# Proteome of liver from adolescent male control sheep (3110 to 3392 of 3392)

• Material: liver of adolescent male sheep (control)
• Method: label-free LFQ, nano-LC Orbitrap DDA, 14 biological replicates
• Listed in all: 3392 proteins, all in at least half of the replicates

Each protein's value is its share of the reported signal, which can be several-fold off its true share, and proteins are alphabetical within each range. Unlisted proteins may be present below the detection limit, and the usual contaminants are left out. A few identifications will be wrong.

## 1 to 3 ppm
• A0A0R8HVT1, Virion core protein from Orf virus
• ABCB11, ATP binding cassette subfamily B member 11 [W5P1I4] from Ovis aries
• ABCC6, ATP binding cassette subfamily C member 6 [W5PJM1] from Ovis aries
• ACBD3, Acyl-CoA binding domain containing 3 [W5NPC7] from Ovis aries
• ACOT7, Acyl-CoA thioesterase 7 [Q148I4] from Bos taurus
• ADAM10, Disintegrin and metalloproteinase domain-containing protein 10 [Q10741] from Bos taurus
• ADI1, 1,2-dihydroxy-3-keto-5-methylthiopentene dioxygenase [W5P5R0] from Ovis aries
• AFM, Afamin [W5PXI3] from Ovis aries
• AK1, Adenylate kinase isoenzyme 1 [P00570] from Bos taurus
• AMFR, Autocrine motility factor receptor [Q2KIY9] from Bos taurus
• ANKS1A, Ankyrin repeat and sterile alpha motif domain containing 1A [F7DBL3] from Equus caballus
• Apaf-1, Apoptotic protease-activating factor 1 [A0A0F6QJN8] from Capra hircus
• APOA2, Apolipoprotein A2 [W5PJ97] from Ovis aries
• ARHGAP17, Rho GTPase activating protein 17 [F1N458] from Bos taurus
• ARSB, ARSB protein [A6QLZ3] from Bos taurus
• ARVCF, Armadillo repeat gene deleted in velocardiofacial syndrome [E1BPV1] from Bos taurus
• ATP2C1, Calcium-transporting ATPase [A0A0B8RZR3] from Sus scrofa
• BABAM1, BRISC and BRCA1-A complex member 1 [Q08E57] from Bos taurus
• BASP1, Brain acid soluble protein 1 [P80724] from Bos taurus
• bcnt, Bcnt protein [B6F237] from Capra hircus
• C1GALT1, Glycoprotein-N-acetylgalactosamine 3-beta-galactosyltransferase 1 [Q0VC84] from Bos taurus
• C1RL, Complement C1r subcomponent like [W5P2N7] from Ovis aries
• CAPN5, Calpain 5 [F1SUK6] from Sus scrofa
• CC2D1A, Coiled-coil and C2 domain containing 1A [W5PCX5] from Ovis aries
• CCDC124, Coiled-coil domain containing 124 [F1S924] from Sus scrofa
• CCDC93, Coiled-coil domain containing 93 [A4IFE0] from Bos taurus
• CDC73, Cell division cycle 73 [F1SAB0] from Sus scrofa
• CHMP6, Charged multivesicular body protein 6 [Q148L0] from Bos taurus
• COG1, Component of oligomeric golgi complex 1 [W5PW63] from Ovis aries
• COL14A1, Collagen type XIV alpha 1 chain [E1BA17] from Bos taurus
• COL18A1, Collagen type XVIII alpha 1 chain [W5PST4] from Ovis aries
• COMMD5, COMM domain containing 5 [W5QFY4] from Ovis aries
• CPSF2, Uncharacterized protein [F6YTB2] from Equus caballus
• CPSF3, Cleavage and polyadenylation specific factor 3 [I3LKR1] from Sus scrofa
• CPXV011, CPXV011 protein [U5TA90] from Cowpox virus
• DDR2, Discoidin domain receptor tyrosine kinase 2 [A0A287BRX9] from Sus scrofa
• DHDH, Trans-1,2-dihydrobenzene-1,2-diol dehydrogenase [Q9TV69] from Sus scrofa
• DHRS12, Dehydrogenase/reductase 12 [W5PGR6] from Ovis aries
• DNAJC19, Mitochondrial import inner membrane translocase subunit TIM14 [Q3ZBN8] from Bos taurus
• DOHH, Deoxyhypusine hydroxylase [F1S8E6] from Sus scrofa
• DOLPP1, Dolichyldiphosphatase 1 [F1MW49] from Bos taurus
• EARS2, Glutamyl-tRNA synthetase 2, mitochondrial [G3N260] from Bos taurus
• EDEM3, alpha-1,2-Mannosidase [W5NXR5] from Ovis aries
• EGR2, Early growth response 2 [G3N0C9] from Bos taurus
• EMILIN1, Elastin microfibril interfacer 1 [E1BLS8] from Bos taurus
• ETNK2, Ethanolamine kinase 2 [F1S6B0] from Sus scrofa
• EXOC2, Exocyst complex component 2 [W5NZD0] from Ovis aries
• F13A1, Coagulation factor XIII A chain [W5QAR2] from Ovis aries
• FAK, Adhesion kinase isoform b [A0A0B5CWE1] from Capra hircus
• FAM114A2, Family with sequence similarity 114 member A2 [F6TP08] from Equus caballus
• FAM8A1, Family with sequence similarity 8 member A1 [A2VE72] from Bos taurus
• FGD2, FYVE, RhoGEF and PH domain containing 2 [W5PY04] from Ovis aries
• FKBP9, Peptidyl-prolyl cis-trans isomerase FKBP9 [Q2KJC8] from Bos taurus
• FUBP3, Far upstream element binding protein 3 [A0A287B9P6] from Sus scrofa
• G3BP2, G3BP stress granule assembly factor 2 [W5Q260] from Ovis aries
• GAPVD1, GTPase-activating protein and VPS9 domain-containing protein 1 [A5D794] from Bos taurus
• GGT5, Gamma-glutamyltransferase 5 [W5PW93] from Ovis aries
• GK, Uncharacterized protein [K7GNE5] from Sus scrofa
• GLB1, Beta-galactosidase [Q58D55] from Bos taurus
• GLTP, Glycolipid transfer protein [P68266] from Bos taurus
• GM2A, GM2 ganglioside activator [W5PF33] from Ovis aries
• GOLGA5, Golgin A5 [A5D7A5] from Bos taurus
• GTF2F2, General transcription factor IIF subunit 2 [Q2T9L9] from Bos taurus
• HAT1, Histone acetyltransferase type B catalytic subunit [Q58DR1] from Bos taurus
• HAX1, HCLS1-associated protein X-1 [Q2KIE2] from Bos taurus
• HCK, Tyrosine-protein kinase [F1MWN2] from Bos taurus
• HCLS1, Hematopoietic cell-specific Lyn substrate 1 [Q3SYW3] from Bos taurus
• HDGFL2, HDGF like 2 [W5PI99] from Ovis aries
• HEATR6, HEAT repeat containing 6 [W5P096] from Ovis aries
• HK3, Hexokinase 3 [W5NZ74] from Ovis aries
• HMGB2, High mobility group protein B2 [P40673] from Bos taurus
• HS2ST1, Heparan sulfate 2-O-sulfotransferase 1 [F1MYF5] from Bos taurus
• HSBP1, Uncharacterized protein [A0A287BMT8] from Sus scrofa
• HSPA4, Uncharacterized protein [E1BBY7] from Bos taurus
• ICAM2, Uncharacterized protein [W5PXS6] from Ovis aries
• IGFALS, Insulin like growth factor binding protein acid labile subunit [W5Q4Z3] from Ovis aries
• IGL@, Immunoglobulin light chain, lambda gene cluster [Q1RMN8] from Bos taurus
• INPP5F, Inositol polyphosphate-5-phosphatase F [F7DM40] from Equus caballus
• IQGAP2, IQ motif containing GTPase activating protein 2 [F6V6L8] from Equus caballus
• ITGA1, Integrin subunit alpha 1 [W5PEN0] from Ovis aries
• ITGA5, Integrin alpha-5 [Q27977] from Bos taurus
• ITGA9, Uncharacterized protein [F1MMH2] from Bos taurus
• K9KC46, Coatomer subunit gamma-2-like protein from Equus caballus
• L2HGDH, L-2-hydroxyglutarate dehydrogenase [W5QHH4] from Ovis aries
• LDHD, Lactate dehydrogenase D [Q148K4] from Bos taurus
• LOC100064919, Uricase [F6YBT8] from Equus caballus
• LOC101107508, Uncharacterized protein [W5P0U3] from Ovis aries
• LOC101119773, Uncharacterized protein [W5Q0M9] from Ovis aries
• LOC101123184, Uncharacterized protein [W5PHU8] from Ovis aries
• LOC525947, Inhibitor of carbonic anhydrase [E1BI82] from Bos taurus
• LRRFIP1, LRR binding FLII interacting protein 1 [W5QCH4] from Ovis aries
• LYVE1, Lymphatic vessel endothelial hyaluronic acid receptor 1 [Q6UC88] from Bos taurus
• MAGED1, MAGE family member D1 [W5PHQ9] from Ovis aries
• MAIP1, m-AAA protease-interacting protein 1, mitochondrial [A3KN05] from Bos taurus
• MAN1B1, alpha-1,2-Mannosidase [G3MXQ8] from Bos taurus
• MDC1, Mediator of DNA damage checkpoint 1 [W5PQ65] from Ovis aries
• MFSD10, Major facilitator superfamily domain containing 10 [F1S8P6] from Sus scrofa
• MGC133950, Uncharacterized protein MGC133950 [Q2T9R9] from Bos taurus
• MMAA, MMAA protein [A6QQI8] from Bos taurus
• MOGAT1, 2-acylglycerol O-acyltransferase 1 [Q70VZ7] from Bos taurus
• MRC2, Mannose receptor C type 2 [W5PS52] from Ovis aries
• MRPS22, Mitochondrial ribosomal protein S22 [W5PB25] from Ovis aries
• MRPS6, Mitochondrial ribosomal protein S6 [W5PT31] from Ovis aries
• MST1, Hepatocyte growth factor-like protein [Q24K22] from Bos taurus
• MTHFD1L, Methylenetetrahydrofolate dehydrogenase (NADP+ dependent) 1 like [W5NYL7] from Ovis aries
• NAA50, N-alpha-acetyltransferase 50 [Q0IIJ0] from Bos taurus
• NCF2, Neutrophil cytosolic factor 2 [W5NUE1] from Ovis aries
• NFIC, Nuclear factor 1 [F6TJT8] from Equus caballus
• NGEF, Uncharacterized protein [Q08DA6] from Bos taurus
• NIPSNAP2, Nipsnap homolog 2 [F6SCB6] from Equus caballus
• NMT2, Glycylpeptide N-tetradecanoyltransferase 2 [Q9N181] from Bos taurus
• NOSIP, Nitric oxide synthase-interacting protein [F6SN22] from Equus caballus
• NUB1, NEDD8 ultimate buster 1 [Q05B69] from Bos taurus
• OGDH, 2-oxoglutarate dehydrogenase, mitochondrial [F1SSH8] from Sus scrofa
• ORF1a, Non-structural protein [B2KX76] from Porcine reproductive and respiratory syndrome virus
• p97bcnt2, Bucentaur-2 [A0JBZ9] from Bos taurus
• PADI2, Peptidyl arginine deiminase 2 [W5PNC8] from Ovis aries
• PAPSS1, 3-phosphoadenosine 5-phosphosulfate synthase 1 [W5PG10] from Ovis aries
• PARP2 [W5QEU2] from Ovis aries
• PDE12, Phosphodiesterase 12 [W5PVZ8] from Ovis aries
• PIR, Uncharacterized protein [A6QQH1] from Bos taurus
• PLA2G4A, Phospholipase A2 [W5PDL0] from Ovis aries
• PLCB3, Phosphoinositide phospholipase C [E1BHX7] from Bos taurus
• PLCL2, Phosphoinositide phospholipase C [W5Q1Q6] from Ovis aries
• PLRG1, Pleiotropic regulator 1 [Q2KID6] from Bos taurus
• PLXNB2, Plexin B2 [W5QEX4] from Ovis aries
• PPP1R14B, Protein phosphatase 1 regulatory subunit 14B [Q8MIK9] from Sus scrofa
• PPP2R5D, PPP2R5D protein [F1N1S8] from Bos taurus
• PPP4R2, Protein phosphatase 4 regulatory subunit 2 [A0A287A2R0] from Sus scrofa
• PPP6R1, Protein phosphatase 6 regulatory subunit 1 [W5NU97] from Ovis aries
• PREY, Protein preY, mitochondrial [Q2T9V7] from Bos taurus
• PRRC2A, Uncharacterized protein [E1BAF6] from Bos taurus
• PRUNE1, Prune exopolyphosphatase 1 [W5QIC3] from Ovis aries
• PSIP1, PC4 and SFRS1-interacting protein [Q8MJG1] from Bos taurus
• PSMG1, Proteasome assembly chaperone 1 [Q0P5F2] from Bos taurus
• PTPRK, Protein tyrosine phosphatase, receptor type K [F7BX79] from Equus caballus
• Q7M3E8, Glutathione transferase class mu 4 from Sus scrofa
• RANGAP1, Ran GTPase activating protein 1 [F1MFD5] from Bos taurus
• RAPH1, Ras association (RalGDS/AF-6) and pleckstrin homology domains 1 [E1BPM7] from Bos taurus
• RB1, RB transcriptional corepressor 1 [F1MD46] from Bos taurus
• RCC1, Regulator of chromosome condensation 1 [W5NY79] from Ovis aries
• REXO2, Oligoribonuclease, mitochondrial [A2VE52] from Bos taurus
• RNF170, Ring finger protein 170 [F7DKN2] from Equus caballus
• RPA2, Replication protein A2 [W5NZ54] from Ovis aries
• RPS26, 40S ribosomal protein S26 [W5QE09] from Ovis aries
• RRAGC, Ras related GTP binding C [F1SV26] from Sus scrofa
• S100A9, Protein S100 [W5NQH6] from Ovis aries
• SAMHD1, SAM and HD domain containing deoxynucleoside triphosphate triphosphohydrolase 1 [W5Q5R5] from Ovis aries
• SART1, SART1, U4/U6.U5 tri-snRNP-associated protein 1 [W5NRC6] from Ovis aries
• SCARB1, Scavenger receptor class B member 1 [W5QAK7] from Ovis aries
• SCYL2, SCY1 like pseudokinase 2 [A0A0B8RZ66] from Sus scrofa
• SDS, Serine dehydratase [W5PBW1] from Ovis aries
• SERHL2, Serine hydrolase like 2 [A0A287AJ52] from Sus scrofa
• SERPINF2, Serpin family F member 2 [W5PXC8] from Ovis aries
• SF3B4, Splicing factor 3b subunit 4 [F1SDG0] from Sus scrofa
• SFXN2, Sideroflexin [W5NUR6] from Ovis aries
• SKIC8, Superkiller complex protein 8 [Q32LN7] from Bos taurus
• SLC6A11, Transporter [E1BPI1] from Bos taurus
• SLK, STE20 like kinase [W5P556] from Ovis aries
• SMARCC2, SWI/SNF related, matrix associated, actin dependent regulator of chromatin subfamily c member 2 [W5PJP0] from Ovis aries
• SMCR8, Smith-Magenis syndrome chromosome region, candidate 8 [W5QB83] from Ovis aries
• SMUG1, Single-strand-selective monofunctional uracil-DNA glycosylase 1 [F7DGX4] from Equus caballus
• SNRPB2, U2 small nuclear ribonucleoprotein B-like protein [F7AAY0] from Equus caballus
• SPATS2L, Spermatogenesis associated serine rich 2 like [W5Q344] from Ovis aries
• SPTLC1, Serine palmitoyltransferase 1 [Q3MHG1] from Bos taurus
• SULT1C2, Sulfotransferase [W5NPI2] from Ovis aries
• TAMM41, Phosphatidate cytidylyltransferase, mitochondrial [Q32L81] from Bos taurus
• TANGO2, Transport and Golgi organization protein 2 homolog [Q29RZ5] from Bos taurus
• TDH, L-threonine 3-dehydrogenase, mitochondrial [Q2KIR8] from Bos taurus
• TERF2, Telomeric repeat binding factor 2 [W5P059] from Ovis aries
• TJP2, Tight junction protein 2 [W5PU47] from Ovis aries
• TMEM126A, Transmembrane protein 126A [Q32L86] from Bos taurus
• TNC, Tenascin C [F1MRZ6] from Bos taurus
• TNRC6B, Trinucleotide repeat containing 6B [W5Q712] from Ovis aries
• TNS1, Tensin-1 [E1BNT5] from Bos taurus
• TOMM20, Mitochondrial import receptor subunit TOM20 homolog [A6H7B1] from Bos taurus
• TUBGCP2, Gamma-tubulin complex component [A5D7P5] from Bos taurus
• TXLNA, Taxilin alpha [E1BGS4] from Bos taurus
• TXNRD2, Thioredoxin reductase 2 [H9H024] from Equus caballus
• U2SURP, U2 snRNP associated SURP domain containing [F6VVF0] from Equus caballus
• UBE2Z, Ubiquitin conjugating enzyme E2 Z [F6U401] from Equus caballus
• UBXN1, UBX domain-containing protein 1 [Q32KW2] from Bos taurus
• UGGT1, UDP-glucose glycoprotein glucosyltransferase 1 [E1B9R3] from Bos taurus
• UGT1A4, UDP-glucuronosyltransferase [F1CGV9] from Ovis aries
• UNC45A, Unc-45 myosin chaperone A [W5PS76] from Ovis aries
• USP15, Ubiquitin carboxyl-terminal hydrolase 15 [Q2HJE4] from Bos taurus
• VAC14, Vac14, PIKFYVE complex component [W5P3A2] from Ovis aries
• W5NX73, Uncharacterized protein from Ovis aries
• W5NY14, Uncharacterized protein from Ovis aries
• W5PBG1, Uncharacterized protein from Ovis aries
• W5QCI8, Uncharacterized protein from Ovis aries
• WIPF1, WAS/WASL interacting protein family member 1 [W5NQ23] from Ovis aries
• XPNPEP2, X-prolyl aminopeptidase 2 [W5Q009] from Ovis aries
• YES1, Tyrosine-protein kinase [A7MB57] from Bos taurus
• YWHAH, 14-3-3 protein eta [P68509] from Bos taurus
• ZNF496, Zinc finger protein 496 [F6UT93] from Equus caballus
• ZNF512B, Zinc finger protein 512B [F6UBG7] from Equus caballus

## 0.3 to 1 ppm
• A0A0F6PAT5, RNA-dependent RNA polymerase from Porcine reproductive and respiratory syndrome virus
• ACOX2, Acyl-coenzyme A oxidase [F1MRF5] from Bos taurus
• ADO, 2-aminoethanethiol dioxygenase [G3MZK0] from Bos taurus
• ALDH9A1, Aldehyde dehydrogenase 9 family member A1 [W5PPG3] from Ovis aries
• ARID3A, AT-rich interaction domain 3A [E1BGZ3] from Bos taurus
• ASIP, Agouti-signaling protein [Q29414] from Bos taurus
• ATG7, Autophagy related 7 [F6UQV4] from Equus caballus
• BCL2L15, BCL2 like 15 [W5QF93] from Ovis aries
• BROX, BRO1 domain and CAAX motif containing [F1MU85] from Bos taurus
• C4BPB, C4b-binding protein beta chain [G3X7B8] from Bos taurus
• CASTOR1, Cytosolic arginine sensor for mTORC1 subunit 1 [W5P8Z7] from Ovis aries
• CNOT9, CCR4-NOT transcription complex subunit 9 [A7MB47] from Bos taurus
• CYP39A1, CYP39A1 protein [A6H722] from Bos taurus
• DENR, Density-regulated protein [Q2HJ47] from Bos taurus
• DNAJA3, DnaJ heat shock protein family (Hsp40) member A3 [I3LLG4] from Sus scrofa
• DPY30, Protein dpy-30 homolog [Q2NKU6] from Bos taurus
• DUSP9, Dual specificity protein phosphatase [F1MEZ2] from Bos taurus
• EMC2, ER membrane protein complex subunit 2 [Q5E993] from Bos taurus
• ENPP3, Ectonucleotide pyrophosphatase/phosphodiesterase 3 [W5PXE0] from Ovis aries
• FITM2, Fat storage inducing transmembrane protein 2 [W5P113] from Ovis aries
• FKBP15, Peptidylprolyl isomerase [F1MNV8] from Bos taurus
• G5E604, Ig-like domain-containing protein from Bos taurus
• GMPR, GMP reductase [Q08DA2] from Bos taurus
• HDAC10, Histone deacetylase [W5QEU5] from Ovis aries
• HSPBP1, HSPA (Heat shock 70kDa) binding protein, cytoplasmic cochaperone 1 [Q2KJ77] from Bos taurus
• IMPA2, Inositol-1-monophosphatase [E1BPR2] from Bos taurus
• IQGAP1, IQ motif containing GTPase activating protein 1 [F1MC48] from Bos taurus
• IRF6, Interferon regulatory factor 6 [Q08DD6] from Bos taurus
• KLHL14, Kelch like family member 14 [E1BPK1] from Bos taurus
• KPNA3, Importin subunit alpha [C6K7I1] from Sus scrofa
• LAMTOR2, Ragulator complex protein LAMTOR2 [Q3T132] from Bos taurus
• LOC101119611, Uncharacterized protein [W5NX08] from Ovis aries
• MALSU1, Mitochondrial assembly of ribosomal large subunit 1 [W5PTG3] from Ovis aries
• MAN2A1, Alpha-mannosidase [A0A287BIY1] from Sus scrofa
• MAN2B1, Lysosomal alpha-mannosidase [Q29451] from Bos taurus
• MANBA, Mannosidase beta [W5PRU5] from Ovis aries
• MGC160092, MGC160092 protein [A5PJL7] from Bos taurus
• MITF, Microphthalmia-associated transcription factor variant MITF-M(+) [F6ZKQ4] from Equus caballus
• MTA2, Metastasis associated 1 family member 2 [Q1RMW3] from Bos taurus
• MTSS1, MTSS1, I-BAR domain containing [E1BP52] from Bos taurus
• NDUFA7, NADH dehydrogenase [ubiquinone] 1 alpha subcomplex subunit 7 [Q05752] from Bos taurus
• NECTIN3, Nectin cell adhesion molecule 3 [F1MUF6] from Bos taurus
• NFIB, Nuclear factor 1 B-type [Q0VCL6] from Bos taurus
• NGEF, Neuronal guanine nucleotide exchange factor [W5QDI6] from Ovis aries
• NPEPL1, Aminopeptidase-like 1 [Q3SWX3] from Bos taurus
• NUP210, Nucleoporin 210 [A0A287ALQ1] from Sus scrofa
• PEMT, Phosphatidylethanolamine N-methyltransferase [Q7YRH6] from Bos taurus
• PHKA2, Phosphorylase b kinase regulatory subunit [W5PXU5] from Ovis aries
• PTMS, Parathymosin [P08814] from Bos taurus
• Q9TQV1, Transferrin from Equus caballus
• RDH13, Retinol dehydrogenase 13 [Q17QC2] from Bos taurus
• S100A8, S100 calcium binding protein A8 [W5NQK9] from Ovis aries
• SDHD, Succinate dehydrogenase [ubiquinone] cytochrome b small subunit, mitochondrial [A5GZW8] from Ovis aries
• SLC26A8, Testis anion transporter 1 [W5PSZ6] from Ovis aries
• SLC38A3, Solute carrier family 38 member 3 [W5PKQ6] from Ovis aries
• SLC9A9, Sodium/hydrogen exchanger [W5P6Y8] from Ovis aries
• SOWAHC, Sosondowah ankyrin repeat domain family member C [W5Q3D0] from Ovis aries
• SPARC, SPARC [P13213] from Bos taurus
• STAT5B, Signal transducer and activator of transcription 5B [Q9TUZ0] from Sus scrofa
• STK24, Serine/threonine kinase 24 [A0A287B723] from Sus scrofa
• TBC1D10B, TBC1 domain family member 10B [W5P7K1] from Ovis aries
• TBCD, Tubulin folding cofactor D [W5Q3B4] from Ovis aries
• TBCE, Tubulin folding cofactor E [W5NZY8] from Ovis aries
• TERF2IP, Uncharacterized protein [F1S459] from Sus scrofa
• TRADD, TNFRSF1A associated via death domain [W5NXI8] from Ovis aries
• UQCRQ, Ubiquinol-cytochrome c reductase complex III subunit VII [W5PUP9] from Ovis aries
• VPS36, Vacuolar protein sorting 36 homolog [W5PHU6] from Ovis aries
• W5Q9W2, Uncharacterized protein from Ovis aries
• WAPL, WAPL cohesin release factor [W5NQM7] from Ovis aries

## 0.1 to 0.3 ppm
• A0A287A239, Uncharacterized protein from Sus scrofa
• ASF1B, Histone chaperone ASF1B [Q17QJ0] from Bos taurus
• CYB561D2, Transmembrane reductase CYB561D2 [Q5E965] from Bos taurus
• GPRC5C, G-protein coupled receptor family C group 5 member C [Q2YDG0] from Bos taurus
• HINT3, Histidine triad nucleotide binding protein 3 [W5PD85] from Ovis aries
• K9KDH2, Mitochondrial import inner membrane translocase subunit Tim9 B-like protein from Equus caballus
• MTARC2, Mitochondrial amidoxime reducing component 2 [Q1LZH1] from Bos taurus
• SEC16B, Protein transport protein sec16 [W5Q1U2] from Ovis aries
• SLC29A1, Solute carrier family 29 member 1 [G1DFU4] from Capra hircus
• STX5, Syntaxin-5 [Q08DB5] from Bos taurus
• W5P374, Ribosomal protein L15 from Ovis aries
• W5Q8A9, Uncharacterized protein from Ovis aries
• WIPF1, WAS/WASL interacting protein family member 1 [I3L5A6] from Sus scrofa
• YIPF2, Protein YIPF [A0A287B632] from Sus scrofa

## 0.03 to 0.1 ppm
• LGALS8, Galectin [W5P0C5] from Ovis aries
• RPL39, Large ribosomal subunit protein eL39 [Q3T051] from Bos taurus
• SLC25A25, Solute carrier family 25 member 25 [F6TSI2] from Equus caballus